**Arabidopsis thaliana LSG1-2 GTPase LSG1-2**

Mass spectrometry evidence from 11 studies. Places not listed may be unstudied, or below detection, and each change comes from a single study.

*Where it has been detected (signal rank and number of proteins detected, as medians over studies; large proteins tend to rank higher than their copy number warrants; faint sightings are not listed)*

* embryo  #1200 of 1900 (1 study)
* mature pollen  #2600 of 3700 (1 study)
* seed  #3900 of 7800 (1 study)
* seedling  #3600 of 6100 (3 studies, 3000 to 4700)
* whole plant  #4800 of 7700 (2 studies, 2800 to 6700)

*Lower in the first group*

* Cvi-0 vs Col-0, imbibed seeds, monosomal fraction — seeds of Arabidopsis thaliana accession Cvi-0 vs seeds of Arabidopsis thaliana accession Col-0 — 5.1-fold (n=3)
* nitrogen starvation vs control with nitrogen, in atg5 knockout — Arabidopsis thaliana plants — 2-fold (n=4)
* carbon starvation vs control with carbon, in atg7 knockout — Arabidopsis thaliana plants — 3-fold (n=4)
* nitrogen starvation vs control with nitrogen, in atg7 knockout — Arabidopsis thaliana plants — 1.6-fold (n=4)
* carbon starvation vs control with carbon, in atg8 nine-gene mutant — Arabidopsis thaliana plants — 2.8-fold (n=4)

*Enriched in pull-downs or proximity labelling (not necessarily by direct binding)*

* BIN2-YFP-TurboID vs YFP-YFP-TurboID proximity labeling — transgenic Arabidopsis thaliana seedlings expressing TurboID fusions, grown 16 days on 14N or 15N medium — 8.1-fold (n=2)
* PNET1-TurboID pull-down vs wild type — streptavidin pull-downs of biotinylated proteins from 4-day-old Arabidopsis thaliana seedlings — 8.7-fold (n=2)